# Proteome of wild-type B16 mouse melanoma cells (1 to 244 of 1222)

B16 is a pigmented mouse melanoma cell line widely used as a model of melanocytic cells. Whole-cell lysates were made in RIPA buffer, and the proteins were treated with PNGase F to strip N-linked glycans before tryptic digestion and data-independent mass spectrometry. These unmodified cells were the reference for a study of MGAT4B, a Golgi N-acetylglucosaminyltransferase that adds a branch to complex N-glycans on selected proteins.

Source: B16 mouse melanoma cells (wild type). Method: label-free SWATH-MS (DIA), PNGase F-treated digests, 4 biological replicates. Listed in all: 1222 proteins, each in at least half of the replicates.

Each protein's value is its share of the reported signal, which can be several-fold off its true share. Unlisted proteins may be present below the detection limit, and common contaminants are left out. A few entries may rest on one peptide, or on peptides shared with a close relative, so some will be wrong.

| Gene name | Accession | Abundance (%) |
| --- | --- | --- |
| Actb | P60710 | 8.5 |
| Ptma | P26350 | 4.4 |
| Hspa8 | P63017 | 3.8 |
| Eno1 | P17182 | 3.2 |
| Ppia | P17742 | 3 |
| H1-3 | P43277 | 3 |
| Hspe1 | Q64433 | 2 |
| Pgk1 | P09411 | 1.6 |
| H2bc7/H2bc14/H2bc3/… | P10853 | 1.5 |
| Hspa5 | P20029 | 1.4 |
| Gapdh | P16858 | 1.4 |
| Nme1 | P15532 | 1.2 |
| Mdh2 | P08249 | 1.2 |
| Tpi1 | P17751 | 1.1 |
| Pgam1 | Q9DBJ1 | 1 |
| Tpm3 | E9Q7Q3 | 0.93 |
| Lgals1 | P16045 | 0.9 |
| Prdx1 | P35700 | 0.88 |
| Hnrnpa2b1 | O88569 | 0.81 |
| H1-4 | P43274 | 0.78 |
| Actg1 | P63260 | 0.64 |
| Cfl1 | P18760 | 0.62 |
| H1-2 | P15864 | 0.6 |
| Tpm1 | P58771 | 0.6 |
| Gstp1 | P19157 | 0.52 |
| Ckb | Q04447 | 0.52 |
| Npm1 | Q61937 | 0.48 |
| Arhgdia | Q99PT1 | 0.48 |
| Eef1b | O70251 | 0.47 |
| Eif4b | Q8BGD9 | 0.45 |
| Tmsb10 | Q6ZWY8 | 0.43 |
| Hspa9 | P38647 | 0.43 |
| Eef1a1 | P10126 | 0.42 |
| Hspd1 | P63038 | 0.41 |
| Calr | P14211 | 0.41 |
| Ncl | P09405 | 0.4 |
| Pcna | P17918 | 0.39 |
| Rpsa | P14206 | 0.39 |
| Pdia3 | P27773 | 0.38 |
| Msn | P26041 | 0.37 |
| Set | Q9EQU5 | 0.37 |
| Eef2 | P58252 | 0.35 |
| Calm1/Calm2/Calm3 | P0DP26 | 0.34 |
| Ran | P62827 | 0.33 |
| Rplp1 | P47955 | 0.33 |
| Hmgb1 | P63158 | 0.32 |
| Rpl5 | P47962 | 0.31 |
| Khsrp | Q3U0V1 | 0.31 |
| Cox5a | P12787 | 0.31 |
| Rps21 | Q9CQR2 | 0.3 |
| Tkt | P40142 | 0.3 |
| Hint1 | P70349 | 0.29 |
| Arhgdib | Q61599 | 0.29 |
| Crocc | Q8CJ40 | 0.28 |
| Rdx | P26043 | 0.27 |
| Npm3 | Q9CPP0 | 0.25 |
| Atic | Q9CWJ9 | 0.25 |
| Atox1 | O08997 | 0.25 |
| Serbp1 | Q9CY58 | 0.24 |
| P4hb | P09103 | 0.24 |
| Ppib | P24369 | 0.23 |
| Hnrnpa3 | Q8BG05 | 0.23 |
| Aldoa | P05064 | 0.22 |
| Eif5a | P63242 | 0.22 |
| H2ac4/H2ac6/H2ac7/… | C0HKE1 | 0.21 |
| Tpm3-rs7 | D3Z2H9 | 0.21 |
| Ybx1 | P62960 | 0.21 |
| Srsf3 | P84104 | 0.21 |
| Rbm3 | O89086 | 0.21 |
| Ak2 | Q9WTP6 | 0.2 |
| Csrp1 | P97315 | 0.2 |
| Erh | P84089 | 0.19 |
| Sod1 | P08228 | 0.19 |
| Lsm3 | P62311 | 0.18 |
| Dbi | P31786 | 0.18 |
| Wdr1 | O88342 | 0.18 |
| Hnrnpk | P61979 | 0.18 |
| Oxct1 | Q9D0K2 | 0.18 |
| Rpl6 | P47911 | 0.17 |
| Pa2g4 | P50580 | 0.17 |
| Pabpn1 | Q8CCS6 | 0.17 |
| Gpnmb | Q99P91 | 0.17 |
| Eef1d | P57776 | 0.17 |
| Oat | P29758 | 0.17 |
| Eif3j1 | Q3UGC7 | 0.17 |
| Srsf5 | O35326 | 0.16 |
| Fau | P62862 | 0.16 |
| Rplp2 | P99027 | 0.16 |
| E9PZ00 | E9PZ00 | 0.15 |
| Cnbp | A0A0N4SVS6 | 0.15 |
| Calu | O35887 | 0.15 |
| Vcp | Q01853 | 0.15 |
| Bin3 | Q9JI08 | 0.15 |
| Prkcsh | O08795 | 0.14 |
| B1AWE0 | B1AWE0 | 0.14 |
| Plpbp | Q9Z2Y8 | 0.14 |
| Gns | Q8BFR4 | 0.14 |
| Jpt1 | P97825 | 0.14 |
| Hnrnpc | Q9Z204 | 0.14 |
| Sumo2/Sumo3 | P61957 | 0.14 |
| Ganab | Q8BHN3 | 0.14 |
| Cox5b | P19536 | 0.13 |
| Tbca | P48428 | 0.13 |
| Sdhc | Q9CZB0 | 0.13 |
| Dpysl2 | O08553 | 0.13 |
| Cdv3 | Q4VAA2 | 0.13 |
| Alyref | O08583 | 0.13 |
| Nasp | Q99MD9 | 0.13 |
| Sltm | Q8CH25 | 0.13 |
| Pkm | P52480 | 0.13 |
| Ezr | P26040 | 0.13 |
| Ahcy | P50247 | 0.13 |
| Vim | P20152 | 0.12 |
| Lmna | P48678 | 0.12 |
| Srsf2 | Q62093 | 0.12 |
| Fkbp2 | P45878 | 0.12 |
| Fkbp4 | P30416 | 0.12 |
| Rps19 | Q9CZX8 | 0.12 |
| Anxa1 | P10107 | 0.12 |
| Akr1b1 | P45376 | 0.12 |
| Pdcd5 | P56812 | 0.12 |
| Taldo1 | Q93092 | 0.12 |
| Rpl7a | P12970 | 0.11 |
| Atp5if1 | O35143 | 0.11 |
| Stmn1 | P54227 | 0.11 |
| Txndc12 | Q9CQU0 | 0.11 |
| Prdx2 | Q61171 | 0.11 |
| Srrm2 | Q8BTI8 | 0.11 |
| Myg1 | Q9JK81 | 0.11 |
| Hnrnpa1 | P49312 | 0.11 |
| Srsf1 | Q6PDM2 | 0.11 |
| Eif6 | O55135 | 0.11 |
| Prdx3 | P20108 | 0.11 |
| Pebp1 | P70296 | 0.11 |
| Ywhab | Q9CQV8 | 0.11 |
| Rps28 | P62858 | 0.11 |
| Mtap | Q9CQ65 | 0.11 |
| Fubp1 | Q3TUE1 | 0.11 |
| Ptges3 | Q9R0Q7 | 0.11 |
| Myl6 | Q60605 | 0.1 |
| Rpl12 | P35979 | 0.1 |
| Pin1 | Q9QUR7 | 0.1 |
| Uqcrh | P99028 | 0.1 |
| Spr | Q64105 | 0.1 |
| Eftud2 | O08810 | 0.1 |
| Rps25 | P62852 | 0.098 |
| Paics | Q9DCL9 | 0.097 |
| Nme2 | Q01768 | 0.097 |
| Txn | P10639 | 0.097 |
| Sarnp | Q9D1J3 | 0.097 |
| H4c1 | P62806 | 0.096 |
| Hnrnpu | Q8VEK3 | 0.096 |
| Rps17 | P63276 | 0.096 |
| Snrpd2 | P62317 | 0.095 |
| Ube2v2 | Q9D2M8 | 0.095 |
| Snrnp70 | Q62376 | 0.095 |
| Nsfl1c | Q9CZ44 | 0.094 |
| Ctsd | P18242 | 0.094 |
| Shmt2 | Q9CZN7 | 0.094 |
| Lgals3 | P16110 | 0.094 |
| Srsf7 | Q8BL97 | 0.094 |
| Tpm4 | Q6IRU2 | 0.093 |
| Sqstm1 | Q64337 | 0.088 |
| Fus | P56959 | 0.088 |
| Znf207 | Q9JMD0 | 0.087 |
| Hsp90b1 | P08113 | 0.087 |
| A0A3B2WBL1 | A0A3B2WBL1 | 0.087 |
| Rbbp7 | Q60973 | 0.086 |
| Mif | P34884 | 0.086 |
| Pfdn1 | Q9CWM4 | 0.086 |
| B2m | P01887 | 0.086 |
| Tpt1 | P63028 | 0.086 |
| Atp5f1b | P56480 | 0.081 |
| Hspa4 | Q61316 | 0.081 |
| Ogdh | Q60597 | 0.081 |
| Txnl1 | Q8CDN6 | 0.08 |
| Vat1 | Q62465 | 0.08 |
| Atp5f1a | D3Z6F5 | 0.08 |
| Ywhaz | P63101 | 0.08 |
| Snrpb/Snrpn | P27048 | 0.08 |
| Lamtor5 | Q9D1L9 | 0.078 |
| Psmb2 | Q9R1P3 | 0.078 |
| Sfpq | Q8VIJ6 | 0.078 |
| Sars1 | P26638 | 0.077 |
| Ranbp1 | P34022 | 0.077 |
| Acat1 | Q8QZT1 | 0.077 |
| Nolc1 | E9Q5C9 | 0.077 |
| Magoh | P61327 | 0.076 |
| Got2 | P05202 | 0.076 |
| Hmgb2 | P30681 | 0.076 |
| Lmnb1 | P14733 | 0.076 |
| Tubb5 | P99024 | 0.076 |
| Dut | Q9CQ43 | 0.075 |
| Prdx6 | O08709 | 0.075 |
| Caprin1 | Q60865 | 0.074 |
| Rbbp4 | Q60972 | 0.072 |
| Nucb1 | Q02819 | 0.072 |
| Jag1 | Q9QXX0 | 0.071 |
| Fabp5 | Q05816 | 0.071 |
| Cttn | Q60598 | 0.071 |
| Nos1 | Q9Z0J4 | 0.07 |
| Lap3 | Q9CPY7 | 0.07 |
| Erp29 | P57759 | 0.07 |
| Strap | Q9Z1Z2 | 0.07 |
| Hspa1b/Hspa1a | P17879 | 0.07 |
| Lasp1 | Q61792 | 0.069 |
| Mdh1 | P14152 | 0.069 |
| Hsp90ab1 | P11499 | 0.069 |
| Acp1 | Q9D358 | 0.069 |
| Akr1a1 | Q9JII6 | 0.068 |
| Rpl35a | O55142 | 0.068 |
| Glo1 | Q9CPU0 | 0.068 |
| Cnpy2 | Q9QXT0 | 0.068 |
| Znf706 | Q9D115 | 0.067 |
| Rps20 | P60867 | 0.067 |
| Cnn3 | Q9DAW9 | 0.067 |
| Eif1 | P48024 | 0.067 |
| Pitrm1 | Q8K411 | 0.066 |
| Pdia4 | P08003 | 0.066 |
| Ppa1 | Q9D819 | 0.066 |
| Tmpo | Q61033 | 0.066 |
| Dpy30 | Q99LT0 | 0.065 |
| Rpl22 | P67984 | 0.065 |
| Tubb4b | P68372 | 0.065 |
| Septin2 | P42208 | 0.064 |
| Hsp90aa1 | P07901 | 0.064 |
| Anp32b | Q9EST5 | 0.064 |
| Exosc7 | Q9D0M0 | 0.064 |
| Wbp11 | Q923D5 | 0.064 |
| Pdlim1 | O70400 | 0.063 |
| Rpl8 | P62918 | 0.063 |
| Anxa5 | P48036 | 0.063 |
| Rpl26 | P61255 | 0.062 |
| Rpl13 | P47963 | 0.062 |
| Atp5pf | P97450 | 0.062 |
| Rpl29 | P47915 | 0.062 |
| Septin11 | Q8C1B7 | 0.062 |
| Gsr | P47791 | 0.062 |
| Ptbp1 | P17225 | 0.062 |
| Nle1 | Q8VEJ4 | 0.061 |
| Manf | Q9CXI5 | 0.061 |
| Hdgf | P51859 | 0.061 |
| Gfus | P23591 | 0.061 |
| Timm9 | Q9WV98 | 0.061 |

Cytoskeletal actin, glycolytic enzymes (enolase, phosphoglycerate kinase, GAPDH, triosephosphate isomerase), chaperones and linker histones dominate, as expected for a fast-growing cultured line. The melanosomal enzyme TYRP1 is detected at a much lower level, consistent with the melanocytic origin of the cells.